Histone deacetylase RPD3 (RPD3) in Saccharomyces cerevisiae

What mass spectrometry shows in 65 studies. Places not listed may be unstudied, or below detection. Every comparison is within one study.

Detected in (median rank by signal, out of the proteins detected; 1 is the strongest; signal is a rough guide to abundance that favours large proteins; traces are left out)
  cultured cells: #1600 of 3500 (59 studies, middle half 1300 to 1700)
  meiotic cells: #1700 of 2600 (1 study)

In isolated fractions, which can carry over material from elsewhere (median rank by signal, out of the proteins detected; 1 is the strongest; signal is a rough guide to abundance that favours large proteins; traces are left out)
  cultured cells, nucleus: #480 of 3400 (1 study)
  cultured cells, chromatin: #810 of 4300 (2 studies, 540 to 1100)

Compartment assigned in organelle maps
  nucleus: yeast cells

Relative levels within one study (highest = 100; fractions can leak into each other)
  fractions of cultured cells: 24,000 g pellet 100, 78,000 g pellet 100, 12,000 g pellet 84, 1,000 g pellet 81, down to cytosol 42

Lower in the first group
  chromatin fraction of alpha-factor G1-arrested Saccharomyces cerevisiae cells | Zeocin vs untreated, in wild-type cells | 1.3× (n=3)

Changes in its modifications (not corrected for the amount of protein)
  S388 phosphorylation (P32561): Saccharomyces cerevisiae cells grown in SD medium | 8 days of starvation vs exponential growth, both untreated | 2.4× lower (n=3)
  S408 phosphorylation (P32561): Saccharomyces cerevisiae cells grown in SD medium | 8 days of starvation vs exponential growth, both untreated | 6.6× higher (n=3)
  S408 phosphorylation (P32561): Saccharomyces cerevisiae cells grown in SD medium | heat shock vs exponential growth, both untreated | 1.9× higher (n=3)
  S408 phosphorylation (P32561): Saccharomyces cerevisiae BY4741 cells | starvation vs exponential growth | 5.7× higher (n=2)
  T394 phosphorylation (P32561): Saccharomyces cerevisiae cells grown in SD medium | 8 days of starvation vs exponential growth, both untreated | 3.1× higher (n=3)
  T394 phosphorylation (P32561): Saccharomyces cerevisiae BY4741 cells | starvation vs exponential growth | 2.6× higher (n=2)
  T6 phosphorylation (P32561): Saccharomyces cerevisiae cells grown in synthetic dextrose complete medium | rapamycin for 1 h vs untreated, in npr1 deletion cells | 2.7× higher (n=3)
  T6 phosphorylation (P32561): Saccharomyces cerevisiae wild-type cells grown in synthetic dextrose complete medium | nitrogen starvation vs exponential growth, wild type | 2.1× higher (n=6)